Title: Escherichia coli yfdX – Protein YfdX

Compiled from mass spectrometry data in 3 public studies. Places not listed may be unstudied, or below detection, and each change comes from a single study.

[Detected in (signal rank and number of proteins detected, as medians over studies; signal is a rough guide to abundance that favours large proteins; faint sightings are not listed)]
cultured cells; rank 1400 of 2200 (1 study)

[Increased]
valine added vs no addition, editing-deficient IleRS with clpB deletion [Escherichia coli K-12 cells]: 3.6× (n=4)
valine added vs no addition, editing-deficient IleRS [Escherichia coli K-12 cells]: 6.2× (n=4)
EPEC-0 infection (2 h) vs uninfected [human SNU-C5 colorectal cancer cells]: 7.9× (n=2)
EPEC-1 infection (2 h) vs uninfected [human SNU-C5 colorectal cancer cells]: 91× (n=2)
EPEC-2 infection (2 h) vs uninfected [human SNU-C5 colorectal cancer cells]: 23× (n=2)
EPEC-1 TirAA infection (2 h) vs uninfected [human SNU-C5 colorectal cancer cells]: 160× (n=2)
IFNγ priming vs no priming, both infected with EPEC-0 for 2 h [human SNU-C5 colorectal cancer cells]: 1.8× (n=2)

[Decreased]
norvaline added vs no addition, editing-deficient IleRS with clpB deletion [Escherichia coli K-12 cells]: 1.6× (n=4)